**nduo-1, NADH-ubiquinone oxidoreductase chain 1, Caenorhabditis elegans [P24887]**

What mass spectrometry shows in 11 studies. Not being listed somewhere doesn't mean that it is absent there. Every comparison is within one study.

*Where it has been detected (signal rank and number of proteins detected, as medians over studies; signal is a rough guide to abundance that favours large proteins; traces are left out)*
* whole body  #950 of 5200 (5 studies, 650 to 2100)
* L4 larva  #1000 of 6000 (1 study)
* young adult  #1200 of 4900 (1 study)
* intestine  #1100 of 2100 (1 study)
* whole animal  #2000 of 5500 (2 studies)
* gonad  #1400 of 2500 (1 study)
* dauer larva  #1900 of 3100 (1 study)
* larva  #2100 of 3300 (1 study)

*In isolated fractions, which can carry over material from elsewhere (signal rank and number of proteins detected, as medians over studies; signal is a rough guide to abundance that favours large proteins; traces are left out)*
* L4 larva, mitochondria  #420 of 5900 (1 study)

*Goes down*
* added Sip1 vs no added chaperone [soluble fraction of lysate from non-synchronized hsp-17 deletion Caenorhabditis elegans heated at 37 °C]: 5.3x (n=4)
* day 5 vs day 1 of adulthood, wild type [whole adult C. elegans worms]: 3.2x (n=4)
* day 15 vs day 1 of adulthood, wild type [whole adult C. elegans worms]: 2x (n=4)

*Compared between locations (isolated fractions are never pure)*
* gonad vs intestine, single-worm tissue [Caenorhabditis elegans]: 1.6x lower (n=6)
* gonad vs intestine, tissue pooled from five worms [Caenorhabditis elegans]: 2.8x lower (n=4)